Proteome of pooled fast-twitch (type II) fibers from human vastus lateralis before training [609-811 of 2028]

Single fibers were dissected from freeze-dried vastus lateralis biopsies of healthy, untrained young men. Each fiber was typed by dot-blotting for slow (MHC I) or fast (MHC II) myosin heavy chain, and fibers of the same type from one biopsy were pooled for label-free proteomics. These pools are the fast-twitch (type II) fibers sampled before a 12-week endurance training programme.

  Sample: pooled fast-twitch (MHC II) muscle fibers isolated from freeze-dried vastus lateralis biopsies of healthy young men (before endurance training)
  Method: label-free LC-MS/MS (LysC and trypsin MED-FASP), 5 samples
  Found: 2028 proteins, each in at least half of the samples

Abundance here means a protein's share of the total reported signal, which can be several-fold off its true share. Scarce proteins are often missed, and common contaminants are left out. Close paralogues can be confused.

| rank | symbol | protein id | name | amount (ppm) | detected in |
| --- | --- | --- | --- | --- | --- |
| 609 | PPP2R2A | P63151 | Serine/threonine-protein phosphatase 2A 55 kDa regulatory subunit B alpha isoform | 53 | 5/5 |
| 610 | LONP1 | P36776 | Lon protease homolog, mitochondrial | 53 | 5/5 |
| 611 | SNTB1 | Q13884 | Beta-1-syntrophin | 53 | 5/5 |
| 612 | HEBP2 | Q9Y5Z4 | Heme-binding protein 2 | 53 | 5/5 |
| 613 | RACK1 | P63244 | Small ribosomal subunit protein RACK1 | 53 | 5/5 |
| 614 | PSMC2 | P35998 | 26S proteasome regulatory subunit 7 | 53 | 5/5 |
| 615 | JUP | P14923 | Junction plakoglobin | 53 | 5/5 |
| 616 | TMEM38A | Q9H6F2 | Trimeric intracellular cation channel type A | 53 | 5/5 |
| 617 | WARS1 | P23381 | Tryptophan--tRNA ligase, cytoplasmic | 53 | 5/5 |
| 618 | AKR1A1 | P14550 | Aldo-keto reductase family 1 member A1 | 52 | 5/5 |
| 619 | PKP1 | Q13835 | Plakophilin-1 | 52 | 5/5 |
| 620 | SNUPN | O95149 | Snurportin-1 | 52 | 5/5 |
| 621 | NAB2 | Q15742 | NGFI-A-binding protein 2 | 52 | 5/5 |
| 622 | MAPK12 | P53778 | Mitogen-activated protein kinase 12 | 52 | 5/5 |
| 623 | PSMB7 | Q99436 | Proteasome subunit beta type-7 | 52 | 5/5 |
| 624 | NDUFA4 | O00483 | Cytochrome c oxidase subunit NDUFA4 | 52 | 5/5 |
| 625 | E7EPW1 | E7EPW1 |  | 51 | 5/5 |
| 626 | IDI2 | Q9BXS1 | Isopentenyl-diphosphate delta-isomerase 2 | 51 | 5/5 |
| 627 | ELOC | Q15369 | Elongin-C | 51 | 5/5 |
| 628 | NSF | P46459 | Vesicle-fusing ATPase | 51 | 5/5 |
| 629 | APOD | P05090 | Apolipoprotein D | 51 | 5/5 |
| 630 | TST | Q16762 | Thiosulfate sulfurtransferase | 51 | 5/5 |
| 631 | IMPA2 | O14732 | Inositol monophosphatase 2 | 51 | 5/5 |
| 632 | UNC45B | Q8IWX7 | Protein unc-45 homolog B | 50 | 5/5 |
| 633 | ATP5MG | O75964 | ATP synthase F(0) complex subunit g, mitochondrial | 50 | 5/5 |
| 634 | TUBA8 | Q9NY65 | Tubulin alpha-8 chain | 50 | 5/5 |
| 635 | CAMK2D | Q13557 | Calcium/calmodulin-dependent protein kinase type II subunit delta | 50 | 5/5 |
| 636 | ARHGDIA | P52565 | Rho GDP-dissociation inhibitor 1 | 50 | 5/5 |
| 637 | NIBAN1 | Q9BZQ8 | Protein Niban 1 | 50 | 5/5 |
| 638 | CAB39 | Q9Y376 | Calcium-binding protein 39 | 50 | 5/5 |
| 639 | TALDO1 | P37837 | Transaldolase | 49 | 5/5 |
| 640 | TMEM143 | Q96AN5 | Transmembrane protein 143 | 49 | 5/5 |
| 641 | DNAJB4 | Q9UDY4 | DnaJ homolog subfamily B member 4 | 49 | 5/5 |
| 642 | OTUB1 | Q96FW1 | Ubiquitin thioesterase OTUB1 | 49 | 5/5 |
| 643 | S100A4 | P26447 | Protein S100-A4 | 49 | 5/5 |
| 644 | C4B/C4A | P0C0L5 | Complement C4-B | 49 | 5/5 |
| 645 | KPNA4 | O00629 | Importin subunit alpha-3 | 49 | 5/5 |
| 646 | PABPC4 | Q13310 | Polyadenylate-binding protein 4 | 49 | 5/5 |
| 647 | SLC37A4 | O43826 | Glucose-6-phosphate exchanger SLC37A4 | 48 | 5/5 |
| 648 | SERPINB6 | P35237 | Serpin B6 | 48 | 5/5 |
| 649 | MAOB | P27338 | Amine oxidase [flavin-containing] B | 48 | 5/5 |
| 650 | ACTR2 | P61160 | Actin-related protein 2 | 48 | 4/5 |
| 651 | BLMH | Q13867 | Bleomycin hydrolase | 48 | 5/5 |
| 652 | GLUD1/GLUD2 | P00367 | Glutamate dehydrogenase 1, mitochondrial | 48 | 5/5 |
| 653 | AFG3L2 | Q9Y4W6 | Mitochondrial inner membrane m-AAA protease component AFG3L2 | 48 | 5/5 |
| 654 | NDUFB5 | O43674 | NADH dehydrogenase [ubiquinone] 1 beta subcomplex subunit 5, mitochondrial | 48 | 5/5 |
| 655 | MTX2 | O75431 | Metaxin-2 | 48 | 5/5 |
| 656 | GPX1 | P07203 | Glutathione peroxidase 1 | 47 | 5/5 |
| 657 | ALPK3 | Q96L96 | Alpha-protein kinase 3 | 47 | 5/5 |
| 658 | C11orf54 | Q9H0W9 | Ester hydrolase C11orf54 | 47 | 5/5 |
| 659 | ENDOG | Q14249 | Endonuclease G, mitochondrial | 47 | 5/5 |
| 660 | GDI1 | P31150 | Rab GDP dissociation inhibitor alpha | 47 | 5/5 |
| 661 | OPLAH | O14841 | 5-oxoprolinase | 47 | 5/5 |
| 662 | DPP3 | Q9NY33 | Dipeptidyl peptidase 3 | 47 | 5/5 |
| 663 | TCP1 | P17987 | T-complex protein 1 subunit alpha | 47 | 5/5 |
| 664 | NT5C | Q8TCD5 | 5'(3')-deoxyribonucleotidase, cytosolic type | 47 | 5/5 |
| 665 | PRR4 | Q16378 | Proline-rich protein 4 | 47 | 5/5 |
| 666 | BPGM | P07738 | Bisphosphoglycerate mutase | 46 | 5/5 |
| 667 | LAP3 | P28838 | Cytosol aminopeptidase | 46 | 5/5 |
| 668 | NAP1L4 | Q99733 | Nucleosome assembly protein 1-like 4 | 46 | 5/5 |
| 669 | HNRNPH1 | P31943 | Heterogeneous nuclear ribonucleoprotein H | 46 | 5/5 |
| 670 | DUSP3 | P51452 | Dual specificity protein phosphatase 3 | 46 | 5/5 |
| 671 | HMGB1 | P09429 | High mobility group protein B1 | 46 | 5/5 |
| 672 | UBXN1 | Q04323 | UBX domain-containing protein 1 | 46 | 5/5 |
| 673 | AMOT | Q4VCS5 | Angiomotin | 46 | 4/5 |
| 674 | NUTF2 | P61970 | Nuclear transport factor 2 | 46 | 5/5 |
| 675 | COQ3 | Q9NZJ6 | Ubiquinone biosynthesis O-methyltransferase, mitochondrial | 46 | 5/5 |
| 676 | MYO18A | Q92614 | Unconventional myosin-XVIIIa | 46 | 5/5 |
| 677 | STAC3 | Q96MF2 | SH3 and cysteine-rich domain-containing protein 3 | 46 | 5/5 |
| 678 | TPP1 | O14773 | Tripeptidyl-peptidase 1 | 46 | 5/5 |
| 679 | PHB2 | Q99623 | Prohibitin-2 | 46 | 5/5 |
| 680 | H2AC20/H2AC18/H2AC14/… | Q16777 | Histone H2A type 2-C | 45 | 5/5 |
| 681 | MAP3K20 | Q9NYL2 | Mitogen-activated protein kinase kinase kinase 20 | 45 | 5/5 |
| 682 | IFIT2 | P09913 | Interferon-induced protein with tetratricopeptide repeats 2 | 45 | 4/5 |
| 683 | IGHM | P01871 | Immunoglobulin heavy constant mu | 45 | 5/5 |
| 684 | GPD1L | Q8N335 | Glycerol-3-phosphate dehydrogenase 1-like protein | 45 | 5/5 |
| 685 | NDUFA3 | O95167 | NADH dehydrogenase [ubiquinone] 1 alpha subcomplex subunit 3 | 45 | 5/5 |
| 686 | PNP | P00491 | Purine nucleoside phosphorylase | 44 | 5/5 |
| 687 | SSBP1 | Q04837 | Single-stranded DNA-binding protein, mitochondrial | 44 | 5/5 |
| 688 | CPT1B | Q92523 | Carnitine O-palmitoyltransferase 1, muscle isoform | 44 | 5/5 |
| 689 | TECR | Q9NZ01 | Very-long-chain enoyl-CoA reductase | 44 | 5/5 |
| 690 | PSAP | P07602 | Prosaposin | 44 | 5/5 |
| 691 | RPN1 | P04843 | Dolichyl-diphosphooligosaccharide--protein glycosyltransferase subunit 1 | 44 | 5/5 |
| 692 | SMPX | Q9UHP9 | Small muscular protein | 44 | 5/5 |
| 693 | EIF5 | P55010 | Eukaryotic translation initiation factor 5 | 43 | 5/5 |
| 694 | FITM1 | A5D6W6 | Fat storage-inducing transmembrane protein 1 | 43 | 5/5 |
| 695 | MIF | P14174 | Macrophage migration inhibitory factor | 43 | 5/5 |
| 696 | IMPA1 | P29218 | Inositol monophosphatase 1 | 43 | 5/5 |
| 697 | PDIA6 | Q15084 | Protein disulfide-isomerase A6 | 43 | 5/5 |
| 698 | CMPK1 | P30085 | UMP-CMP kinase | 43 | 5/5 |
| 699 | PURA | Q00577 | Transcriptional activator protein Pur-alpha | 43 | 5/5 |
| 700 | CAMK2A | Q9UQM7 | Calcium/calmodulin-dependent protein kinase type II subunit alpha | 42 | 5/5 |
| 701 | SERPINB1 | P30740 | Leukocyte elastase inhibitor | 42 | 5/5 |
| 702 | OGN | P20774 | Mimecan | 42 | 5/5 |
| 703 | PNPO | Q9NVS9 | Pyridoxine-5'-phosphate oxidase | 42 | 5/5 |
| 704 | NDUFB2 | O95178 | NADH dehydrogenase [ubiquinone] 1 beta subcomplex subunit 2, mitochondrial | 42 | 3/5 |
| 705 | RPN2 | P04844 | Dolichyl-diphosphooligosaccharide--protein glycosyltransferase subunit 2 | 42 | 5/5 |
| 706 | MUSTN1 | Q8IVN3 | Musculoskeletal embryonic nuclear protein 1 | 41 | 5/5 |
| 707 | RPS7 | P62081 | Small ribosomal subunit protein eS7 | 41 | 5/5 |
| 708 | IGKV3-11 | P04433 | Immunoglobulin kappa variable 3-11 | 41 | 5/5 |
| 709 | RPLP0/RPLP0P6 | P05388 | Large ribosomal subunit protein uL10 | 41 | 5/5 |
| 710 | ATP5MK | Q96IX5 | ATP synthase F(0) complex subunit k, mitochondrial | 41 | 5/5 |
| 711 | EIF2S1 | P05198 | Eukaryotic translation initiation factor 2 subunit 1 | 41 | 5/5 |
| 712 | DPYSL2 | Q16555 | Dihydropyrimidinase-related protein 2 | 41 | 5/5 |
| 713 | COPS7A | Q9UBW8 | COP9 signalosome complex subunit 7a | 41 | 5/5 |
| 714 | COQ7 | Q99807 | NADPH-dependent 3-demethoxyubiquinone 3-hydroxylase, mitochondrial | 41 | 5/5 |
| 715 | PSMC3 | P17980 | 26S proteasome regulatory subunit 6A | 41 | 5/5 |
| 716 | XIRP2 | A4UGR9 | Xin actin-binding repeat-containing protein 2 | 41 | 5/5 |
| 717 | SUCLG2 | Q96I99 | Succinate--CoA ligase [GDP-forming] subunit beta, mitochondrial | 41 | 5/5 |
| 718 | PAFAH1B3 | Q15102 | Platelet-activating factor acetylhydrolase IB subunit alpha1 | 41 | 5/5 |
| 719 | PSMD1 | Q99460 | 26S proteasome non-ATPase regulatory subunit 1 | 40 | 5/5 |
| 720 | DYNLL1 | P63167 | Dynein light chain 1, cytoplasmic | 40 | 5/5 |
| 721 | MAPRE2 | Q15555 | Microtubule-associated protein RP/EB family member 2 | 40 | 5/5 |
| 722 | DDX1 | Q92499 | ATP-dependent RNA helicase DDX1 | 40 | 5/5 |
| 723 | IDH3G | P51553 | Isocitrate dehydrogenase [NAD] subunit gamma, mitochondrial | 40 | 5/5 |
| 724 | NDUFS5 | O43920 | NADH dehydrogenase [ubiquinone] iron-sulfur protein 5 | 40 | 5/5 |
| 725 | PCBD2 | Q9H0N5 | Pterin-4-alpha-carbinolamine dehydratase 2 | 40 | 5/5 |
| 726 | EIF4H | Q15056 | Eukaryotic translation initiation factor 4H | 39 | 5/5 |
| 727 | PDXK | O00764 | Pyridoxal kinase | 39 | 5/5 |
| 728 | DDX3X | O00571 | ATP-dependent RNA helicase DDX3X | 39 | 5/5 |
| 729 | ANK1 | P16157 | Ankyrin-1 | 39 | 5/5 |
| 730 | RPS20 | P60866 | Small ribosomal subunit protein uS10 | 39 | 5/5 |
| 731 | SERPINA3 | P01011 | Alpha-1-antichymotrypsin | 39 | 5/5 |
| 732 | CAVIN2 | O95810 | Caveolae-associated protein 2 | 39 | 5/5 |
| 733 | AKR7A2 | O43488 | Aflatoxin B1 aldehyde reductase member 2 | 39 | 5/5 |
| 734 | UCHL1 | P09936 | Ubiquitin carboxyl-terminal hydrolase isozyme L1 | 38 | 5/5 |
| 735 | EEF1B2 | P24534 | Elongation factor 1-beta | 38 | 5/5 |
| 736 | WDR11 | Q9BZH6 | WD repeat-containing protein 11 | 38 | 4/5 |
| 737 | ATP6V1A | P38606 | V-type proton ATPase catalytic subunit A | 38 | 5/5 |
| 738 | PSMD13 | Q9UNM6 | 26S proteasome non-ATPase regulatory subunit 13 | 38 | 5/5 |
| 739 | CHCHD2/CHCHD2P9 | Q9Y6H1 | Coiled-coil-helix-coiled-coil-helix domain-containing protein 2 | 38 | 5/5 |
| 740 | CUL5 | Q93034 | Cullin-5 | 38 | 5/5 |
| 741 | CPT2 | P23786 | Carnitine O-palmitoyltransferase 2, mitochondrial | 38 | 5/5 |
| 742 | ANXA1 | P04083 | Annexin A1 | 38 | 5/5 |
| 743 | S100A13 | Q99584 | Protein S100-A13 | 38 | 5/5 |
| 744 | TXLNB | Q8N3L3 | Beta-taxilin | 38 | 5/5 |
| 745 | ECI2 | O75521 | Enoyl-CoA delta isomerase 2 | 38 | 5/5 |
| 746 | PRDX4 | Q13162 | Peroxiredoxin-4 | 38 | 5/5 |
| 747 | CARNS1 | A5YM72 | Carnosine synthase 1 | 38 | 5/5 |
| 748 | ERLIN2 | O94905 | Erlin-2 | 37 | 5/5 |
| 749 | ANXA4 | P09525 | Annexin A4 | 37 | 5/5 |
| 750 | CLTC | Q00610 | Clathrin heavy chain 1 | 37 | 5/5 |
| 751 | RAB2A | P61019 | Ras-related protein Rab-2A | 37 | 5/5 |
| 752 | COPS2 | P61201 | COP9 signalosome complex subunit 2 | 37 | 5/5 |
| 753 | NDUFB4 | O95168 | NADH dehydrogenase [ubiquinone] 1 beta subcomplex subunit 4 | 37 | 4/5 |
| 754 | CPPED1 | Q9BRF8 | Serine/threonine-protein phosphatase CPPED1 | 37 | 5/5 |
| 755 | PSMB1 | P20618 | Proteasome subunit beta type-1 | 37 | 5/5 |
| 756 | EMILIN1 | Q9Y6C2 | EMILIN-1 | 37 | 5/5 |
| 757 | MPST | P25325 | 3-mercaptopyruvate sulfurtransferase | 37 | 5/5 |
| 758 | ACTR3 | P61158 | Actin-related protein 3 | 37 | 5/5 |
| 759 | RPS3 | P23396 | Small ribosomal subunit protein uS3 | 37 | 5/5 |
| 760 | PSMD4 | P55036 | 26S proteasome non-ATPase regulatory subunit 4 | 37 | 5/5 |
| 761 | COL18A1 | P39060 | Collagen alpha-1(XVIII) chain | 37 | 5/5 |
| 762 | ANK2 | Q01484 | Ankyrin-2 | 36 | 5/5 |
| 763 | PGAM1 | P18669 | Phosphoglycerate mutase 1 | 36 | 5/5 |
| 764 | KARS1 | Q15046 | Lysine--tRNA ligase | 36 | 5/5 |
| 765 | PSMB3 | P49720 | Proteasome subunit beta type-3 | 36 | 5/5 |
| 766 | NAMPT | P43490 | Nicotinamide phosphoribosyltransferase | 36 | 5/5 |
| 767 | DCAF6 | Q58WW2 | DDB1- and CUL4-associated factor 6 | 36 | 5/5 |
| 768 | MTCH2 | Q9Y6C9 | Mitochondrial carrier homolog 2 | 36 | 5/5 |
| 769 | CAMK2G | Q13555 | Calcium/calmodulin-dependent protein kinase type II subunit gamma | 36 | 5/5 |
| 770 | MT-CO1 | P00395 | Cytochrome c oxidase subunit 1 | 36 | 5/5 |
| 771 | PSMB2 | P49721 | Proteasome subunit beta type-2 | 36 | 5/5 |
| 772 | FLNA | P21333 | Filamin-A | 36 | 5/5 |
| 773 | MYL5 | Q02045 | Myosin light chain 5 | 36 | 5/5 |
| 774 | SYNC | Q9H7C4 | Syncoilin | 36 | 5/5 |
| 775 | CDC37 | Q16543 | Hsp90 co-chaperone Cdc37 | 36 | 5/5 |
| 776 | ACTR1A | P61163 | Alpha-centractin | 35 | 5/5 |
| 777 | MT-CYB | P00156 | Cytochrome b | 35 | 5/5 |
| 778 | PRB4 | P10163 | Basic salivary proline-rich protein 4 | 35 | 4/5 |
| 779 | CAV1 | Q03135 | Caveolin-1 | 35 | 5/5 |
| 780 | PUDP | Q08623 | Pseudouridine-5'-phosphatase | 35 | 5/5 |
| 781 | CUTA | O60888 | Protein CutA | 35 | 5/5 |
| 782 | EIF4A3 | P38919 | Eukaryotic initiation factor 4A-III | 35 | 5/5 |
| 783 | TMED2 | Q15363 | Transmembrane emp24 domain-containing protein 2 | 35 | 5/5 |
| 784 | ADPRS | Q9NX46 | ADP-ribosylhydrolase ARH3 | 35 | 5/5 |
| 785 | MT-ATP6 | P00846 | ATP synthase F(0) complex subunit a | 34 | 5/5 |
| 786 | FYCO1 | Q9BQS8 | FYVE and coiled-coil domain-containing protein 1 | 34 | 5/5 |
| 787 | RCSD1 | Q6JBY9 | CapZ-interacting protein | 34 | 5/5 |
| 788 | STOML2 | Q9UJZ1 | Stomatin-like protein 2, mitochondrial | 34 | 5/5 |
| 789 | AOC3 | Q16853 | Amine oxidase [copper-containing] 3 | 34 | 5/5 |
| 790 | HRG | P04196 | Histidine-rich glycoprotein | 34 | 5/5 |
| 791 | CUTC | Q9NTM9 | Copper homeostasis protein cutC homolog | 34 | 5/5 |
| 792 | HAX1 | O00165 | HCLS1-associated protein X-1 | 34 | 5/5 |
| 793 | LYPLA1 | O75608 | Acyl-protein thioesterase 1 | 34 | 5/5 |
| 794 | SAR1B | Q9Y6B6 | Small COPII coat GTPase SAR1B | 34 | 5/5 |
| 795 | TMEM11 | P17152 | Transmembrane protein 11, mitochondrial | 34 | 5/5 |
| 796 | MAP2K3 | P46734 | Dual specificity mitogen-activated protein kinase kinase 3 | 34 | 5/5 |
| 797 | MLIP | Q5VWP3 | Muscular LMNA-interacting protein | 34 | 5/5 |
| 798 | APOA2 | P02652 | Apolipoprotein A-II | 34 | 5/5 |
| 799 | RTCB | Q9Y3I0 | RNA-splicing ligase RtcB homolog | 34 | 5/5 |
| 800 | XRCC5 | P13010 | X-ray repair cross-complementing protein 5 | 33 | 5/5 |
| 801 | COPS6 | Q7L5N1 | COP9 signalosome complex subunit 6 | 33 | 5/5 |
| 802 | SEC31A | O94979 | Protein transport protein Sec31A | 33 | 5/5 |
| 803 | HNRNPU | Q00839 | Heterogeneous nuclear ribonucleoprotein U | 33 | 5/5 |
| 804 | COMT | P21964 | Catechol O-methyltransferase | 33 | 5/5 |
| 805 | MPI | P34949 | Mannose-6-phosphate isomerase | 33 | 5/5 |
| 806 | CCT7 | Q99832 | T-complex protein 1 subunit eta | 33 | 5/5 |
| 807 | TPSAB1/TPSB2 | Q15661 | Tryptase alpha/beta-1 | 33 | 5/5 |
| 808 | LANCL1 | O43813 | Glutathione S-transferase LANCL1 | 33 | 5/5 |
| 809 | IDH1 | O75874 | Isocitrate dehydrogenase [NADP] cytoplasmic | 32 | 5/5 |
| 810 | IARS2 | Q9NSE4 | Isoleucine--tRNA ligase, mitochondrial | 32 | 5/5 |
| 811 | RNPEP | Q9H4A4 | Aminopeptidase B | 32 | 5/5 |